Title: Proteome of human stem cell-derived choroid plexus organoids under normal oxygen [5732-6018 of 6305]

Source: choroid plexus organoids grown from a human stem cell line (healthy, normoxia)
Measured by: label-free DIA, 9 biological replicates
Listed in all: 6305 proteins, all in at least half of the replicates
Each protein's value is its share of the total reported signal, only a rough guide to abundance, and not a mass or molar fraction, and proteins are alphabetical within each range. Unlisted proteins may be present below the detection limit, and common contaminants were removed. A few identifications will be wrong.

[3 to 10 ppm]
A2ML1 Alpha-2-macroglobulin-like protein 1
ARHGAP24 Rho GTPase-activating protein 24
BORCS5 BLOC-1-related complex subunit 5
BRAF Serine/threonine-protein kinase B-raf
CNOT7 CCR4-NOT transcription complex subunit 7
CYP2W1 Cytochrome P450 2W1
DMAC2L ATP synthase subunit s, mitochondrial
FAM171A1 Protein FAM171A1
FAM20B Glycosaminoglycan xylosylkinase
GMEB1 Glucocorticoid modulatory element-binding protein 1
HYCC1 Hyccin
INPP4B Inositol polyphosphate 4-phosphatase type II
KCMF1 E3 ubiquitin-protein ligase KCMF1
MAPKAPK3 MAP kinase-activated protein kinase 3
MTHFS 5-formyltetrahydrofolate cyclo-ligase
MTRR Methionine synthase reductase
POLR1B DNA-directed RNA polymerase I subunit RPA2
PRR12 Proline-rich protein 12
PTCD1 Pentatricopeptide repeat-containing protein 1, mitochondrial
PTX3 Pentraxin-related protein PTX3
SP3 Transcription factor Sp3
SSBP3 Single-stranded DNA-binding protein 3
STXBP4 Syntaxin-binding protein 4
SYNRG Synergin gamma
TAF7 Transcription initiation factor TFIID subunit 7
TMEM263 Transmembrane protein 263
TRIM32 E3 ubiquitin-protein ligase TRIM32
USP25 Ubiquitin carboxyl-terminal hydrolase 25

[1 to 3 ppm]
AADAT Kynurenine/alpha-aminoadipate aminotransferase, mitochondrial
ABCC2 ATP-binding cassette sub-family C member 2
ABCD4 Lysosomal cobalamin transporter ABCD4
ACBD5 Acyl-CoA-binding domain-containing protein 5
ALDH1A2 Retinal dehydrogenase 2
ALKBH3 Alpha-ketoglutarate-dependent dioxygenase alkB homolog 3
ALPI Intestinal-type alkaline phosphatase
ANG Angiogenin
ANKLE2 Ankyrin repeat and LEM domain-containing protein 2
ANKRD49 Ankyrin repeat domain-containing protein 49
APOBEC3B DNA dC->dU-editing enzyme APOBEC-3B
ARHGAP21 Rho GTPase-activating protein 21
ARHGAP27 Rho GTPase-activating protein 27
ARHGEF28 Rho guanine nucleotide exchange factor 28
ARVCF Splicing regulator ARVCF
ASAP1 Arf-GAP with SH3 domain, ANK repeat and PH domain-containing protein 1
ASRGL1 Isoaspartyl peptidase/L-asparaginase
ATF7 Cyclic AMP-dependent transcription factor ATF-7
AZGP1 Zinc-alpha-2-glycoprotein
B3GNT2 N-acetyllactosaminide beta-1,3-N-acetylglucosaminyltransferase 2
BACH1 Transcription regulator protein BACH1
BBS2 BBSome complex member BBS2
BCL2L1 Bcl-2-like protein 1
BIRC6 Dual E2 ubiquitin-conjugating enzyme/E3 ubiquitin-protein ligase BIRC6
BLTP3A Bridge-like lipid transfer protein family member 3A
BMI1 Polycomb complex protein BMI-1
BRAP BRCA1-associated protein
CAB39L Calcium-binding protein 39-like
CACUL1 CDK2-associated and cullin domain-containing protein 1
CALCOCO2 Calcium-binding and coiled-coil domain-containing protein 2
CAMK1D Calcium/calmodulin-dependent protein kinase type 1D
CARNMT1 Carnosine N-methyltransferase
CAV1 Caveolin-1
CBL E3 ubiquitin-protein ligase CBL
CBLL1 E3 ubiquitin-protein ligase Hakai
CCM2 Cerebral cavernous malformations 2 protein
CDC27 Cell division cycle protein 27 homolog
CDC37L1 Hsp90 co-chaperone Cdc37-like 1
CDK13 Cyclin-dependent kinase 13
CDYL Chromodomain Y-like protein
CHST14 Carbohydrate sulfotransferase 14
CLIC2 Chloride intracellular channel protein 2
CLPTM1 Putative lipid scramblase CLPTM1
CNNM3 Metal transporter CNNM3
CNTNAP1 Contactin-associated protein 1
COA4 Cytochrome c oxidase assembly factor 4 homolog, mitochondrial
COA6 Cytochrome c oxidase assembly factor 6 homolog
COX20 Cytochrome c oxidase assembly protein COX20, mitochondrial
CSNK1E Casein kinase I isoform epsilon
CTNND2 Catenin delta-2
CTSE Cathepsin E
CUSTOS Protein CUSTOS
CXCL14 C-X-C motif chemokine 14
CYB5B Cytochrome b5 type B
CYTH1 Cytohesin-1
DCAF13 DDB1- and CUL4-associated factor 13
DCUN1D5 DCN1-like protein 5
DDA1 DET1- and DDB1-associated protein 1
DDX52 Probable ATP-dependent RNA helicase DDX52
DDX59 Probable ATP-dependent RNA helicase DDX59
DHRS7B Dehydrogenase/reductase SDR family member 7B
DHX38 Pre-mRNA-splicing factor ATP-dependent RNA helicase PRP16
DIP2A Disco-interacting protein 2 homolog A
DIPK2A Divergent protein kinase domain 2A
DPH1 2-(3-amino-3-carboxypropyl)histidine synthase subunit 1
E2F4 Transcription factor E2F4
ECHDC3 Enoyl-CoA hydratase domain-containing protein 3, mitochondrial
EHBP1L1 EH domain-binding protein 1-like protein 1
EIF4ENIF1 Eukaryotic translation initiation factor 4E transporter
ELMO2 Engulfment and cell motility protein 2
EMC10 ER membrane protein complex subunit 10
EMSY BRCA2-interacting transcriptional repressor EMSY
ENPP3 Ectonucleotide pyrophosphatase/phosphodiesterase family member 3
ERF ETS domain-containing transcription factor ERF
FAM98C Protein FAM98C
FBXL20 F-box/LRR-repeat protein 20
FBXO6 F-box only protein 6
FERMT1 Fermitin family homolog 1
FHIP1B FHF complex subunit HOOK-interacting protein 1B
FHIP2A FHF complex subunit HOOK interacting protein 2A
FHOD1 FH1/FH2 domain-containing protein 1
FIBIN Fin bud initiation factor homolog
FNIP1 Folliculin-interacting protein 1
FURIN Furin
GALNT10 Polypeptide N-acetylgalactosaminyltransferase 10
GLB1L Beta-galactosidase-1-like protein
GORASP1 Golgi reassembly-stacking protein 1
GSE1 Genetic suppressor element 1
GTF3C3 General transcription factor 3C polypeptide 3
HECTD4 Probable E3 ubiquitin-protein ligase HECTD4
HEG1 Protein HEG homolog 1
HTRA3 Serine protease HTRA3
HUS1 Checkpoint protein HUS1
ICE2 Little elongation complex subunit 2
IL36RN Interleukin-36 receptor antagonist protein
INTS2 Integrator complex subunit 2
INTS4 Integrator complex subunit 4
IRAK4 Interleukin-1 receptor-associated kinase 4
JUN Transcription factor Jun
KAT14 Cysteine-rich protein 2-binding protein
KDM5B Lysine-specific demethylase 5B
KHDC4 KH homology domain-containing protein 4
KIAA0513 Uncharacterized protein KIAA0513
KIFAP3 Kinesin-associated protein 3
KLHL36 Kelch-like protein 36
KLHL9/KLHL13 Kelch-like protein 9
KNOP1 Lysine-rich nucleolar protein 1
KXD1 KxDL motif-containing protein 1
LARP6 La-related protein 6
LIMCH1 LIM and calponin homology domains-containing protein 1
LIN28B Protein lin-28 homolog B
LMTK2 Serine/threonine-protein kinase LMTK2
LPGAT1 Acyl-CoA:lysophosphatidylglycerol acyltransferase 1
LPO Lactoperoxidase
MAFF Transcription factor MafF
MAP2K3 Dual specificity mitogen-activated protein kinase kinase 3
MAPKAP1 Target of rapamycin complex 2 subunit MAPKAP1
MAST4 Microtubule-associated serine/threonine-protein kinase 4
MAT1A S-adenosylmethionine synthase isoform type-1
MB Myoglobin
MED21 Mediator of RNA polymerase II transcription subunit 21
MED29 Mediator of RNA polymerase II transcription subunit 29
MED30 Mediator of RNA polymerase II transcription subunit 30
METRNL Meteorin-like protein
METTL13 eEF1A lysine and N-terminal methyltransferase
MFN2 Mitofusin-2
MIA2 Melanoma inhibitory activity protein 2
MICU2 Calcium uptake protein 2, mitochondrial
MINDY1 Ubiquitin carboxyl-terminal hydrolase MINDY-1
MKNK1 MAP kinase-interacting serine/threonine-protein kinase 1
MMP15 Matrix metalloproteinase-15
MMP9 Matrix metalloproteinase-9
MORF4L2 Mortality factor 4-like protein 2
MOXD1 DBH-like monooxygenase protein 1
MRFAP1 MORF4 family-associated protein 1
MROH1 Maestro heat-like repeat-containing protein family member 1
MRPS15 Small ribosomal subunit protein uS15m
MRPS26 Small ribosomal subunit protein mS26
MSMO1 Methylsterol monooxygenase 1
MTARC2 Mitochondrial amidoxime reducing component 2
MTUS1 Microtubule-associated tumor suppressor 1
MTX1 Metaxin-1
MUC1 Mucin-1
MVB12B Multivesicular body subunit 12B
NAA20 N-alpha-acetyltransferase 20
NACC1 Nucleus accumbens-associated protein 1
NECAP1 Adaptin ear-binding coat-associated protein 1
NELFB Negative elongation factor B
NFATC2 Nuclear factor of activated T-cells, cytoplasmic 2
NFATC2IP NFATC2-interacting protein
NFXL1 NF-X1-type zinc finger protein NFXL1
NOC3L Nucleolar complex protein 3 homolog
NOC4L Nucleolar complex protein 4 homolog
NR3C1 Glucocorticoid receptor
NSA2 Ribosome biogenesis protein NSA2 homolog
OLFM2 Noelin-2
OSBPL10 Oxysterol-binding protein-related protein 10
PAXBP1 PAX3- and PAX7-binding protein 1
PDRG1 p53 and DNA damage-regulated protein 1
PEX3 Peroxisomal biogenesis factor 3
PHF12 PHD finger protein 12
PIBF1 Progesterone-induced-blocking factor 1
PKNOX1 Homeobox protein PKNOX1
PLEK Pleckstrin
PLPP1 Phospholipid phosphatase 1
PLXNA3 Plexin-A3
PLXND1 Plexin-D1
POLR3B DNA-directed RNA polymerase III subunit RPC2
POLR3E DNA-directed RNA polymerase III subunit RPC5
PPP1R13B Apoptosis-stimulating of p53 protein 1
PPP2R5C Serine/threonine-protein phosphatase 2A 56 kDa regulatory subunit gamma isoform
PRAG1 Inactive tyrosine-protein kinase PRAG1
PRCC Proline-rich protein PRCC
PRKD2 Serine/threonine-protein kinase D2
PTGDS Prostaglandin-H2 D-isomerase
PTPN13 Tyrosine-protein phosphatase non-receptor type 13
PTPN9 Tyrosine-protein phosphatase non-receptor type 9
PTPRC Receptor-type tyrosine-protein phosphatase C
PTRH2 Peptidyl-tRNA hydrolase 2, mitochondrial
RAB11FIP3 Rab11 family-interacting protein 3
RAB6B Ras-related protein Rab-6B
RALGAPA2 Ral GTPase-activating protein subunit alpha-2
RANBP6 Ran-binding protein 6
RAPGEF2 Rap guanine nucleotide exchange factor 2
RFFL E3 ubiquitin-protein ligase rififylin
RMND1 Required for meiotic nuclear division protein 1 homolog
RMND5A E3 ubiquitin-protein transferase RMND5A
RNASEH2B Ribonuclease H2 subunit B
RNASEH2C Ribonuclease H2 subunit C
RSPRY1 RING finger and SPRY domain-containing protein 1
RTL1 Retrotransposon-like protein 1
RWDD1 RWD domain-containing protein 1
S1PR2 Sphingosine 1-phosphate receptor 2
SARAF Store-operated calcium entry-associated regulatory factor
SBF1 Myotubularin-related protein 5
SCAI Protein SCAI
SCAMP1 Secretory carrier-associated membrane protein 1
SCD Stearoyl-CoA desaturase
SEMA3D Semaphorin-3D
SENP3 Sentrin-specific protease 3
SFTPD Pulmonary surfactant-associated protein D
SH3BP4 SH3 domain-binding protein 4
SHROOM1 Protein Shroom1
SIGIRR Single Ig IL-1-related receptor
SIGMAR1 Sigma non-opioid intracellular receptor 1
SIPA1L1 Signal-induced proliferation-associated 1-like protein 1
SLC4A2 Anion exchange protein 2
SLC5A9 Sodium/glucose cotransporter 4
SLFN5 Schlafen family member 5
SMARCA2 SWI/SNF-related matrix-associated actin-dependent regulator of chromatin subfamily A member 2
SPPL2B Signal peptide peptidase-like 2B
SPTY2D1 Protein SPT2 homolog
SRSF8 Serine/arginine-rich splicing factor 8
STK38L Serine/threonine-protein kinase 38-like
STON2 Stonin-2
STX10 Syntaxin-10
SURF1 Surfeit locus protein 1
TAB3 TGF-beta-activated kinase 1 and MAP3K7-binding protein 3
TAF2 Transcription initiation factor TFIID subunit 2
TAF4 Transcription initiation factor TFIID subunit 4
TARBP2 RISC-loading complex subunit TARBP2
TBC1D10B TBC1 domain family member 10B
TCEA2 Transcription elongation factor A protein 2
TECPR1 Tectonin beta-propeller repeat-containing protein 1
TENM2 Teneurin-2
TIMP3 Metalloproteinase inhibitor 3
TLE2 Transducin-like enhancer protein 2
TLE4 Transducin-like enhancer protein 4
TMBIM6 Bax inhibitor 1
TMEM87A Transmembrane protein 87A
TOR2A Torsin-2A
TPBG Trophoblast glycoprotein
TPRN Taperin
TPST1 Protein-tyrosine sulfotransferase 1
TRAPPC10 Trafficking protein particle complex subunit 10
TSC2 Tuberin
TTC7B Tetratricopeptide repeat protein 7B
UBE2E1/UBE2E3 Ubiquitin-conjugating enzyme E2 E1
UBR1 E3 ubiquitin-protein ligase UBR1
UCK2 Uridine-cytidine kinase 2
UPRT Uracil phosphoribosyltransferase homolog
UQCRQ Cytochrome b-c1 complex subunit 8
VEZF1 Vascular endothelial zinc finger 1
VILL Villin-like protein
VIPAS39 Spermatogenesis-defective protein 39 homolog
VPS35L VPS35 endosomal protein-sorting factor-like
WDR19 WD repeat-containing protein 19
WDR59 GATOR2 complex protein WDR59
WFS1 Wolframin
WRNIP1 ATPase WRNIP1
WWC1 Protein KIBRA
YJU2 Splicing factor YJU2
ZFP37 Zinc finger protein 37 homolog
ZG16 Zymogen granule membrane protein 16
ZKSCAN1 Zinc finger protein with KRAB and SCAN domains 1
ZNF280C Zinc finger protein 280C
ZNF574 Zinc finger protein 574
ZNF618 Zinc finger protein 618
ZNF830 Zinc finger protein 830